# Hordeum vulgare A0A287W884, Uncharacterized protein

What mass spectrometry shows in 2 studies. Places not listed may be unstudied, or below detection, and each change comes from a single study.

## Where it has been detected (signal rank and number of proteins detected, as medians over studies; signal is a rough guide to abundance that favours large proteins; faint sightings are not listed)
- root tip | rank 670 of 3900 (1 study)
- root | rank 800 of 1900 (1 study)

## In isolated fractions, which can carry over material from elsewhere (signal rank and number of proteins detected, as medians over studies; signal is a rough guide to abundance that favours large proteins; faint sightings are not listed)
- root tip, chromosome-depleted fraction | rank 480 of 4200 (1 study)
- root tip, chromosomes | rank 470 of 3400 (1 study)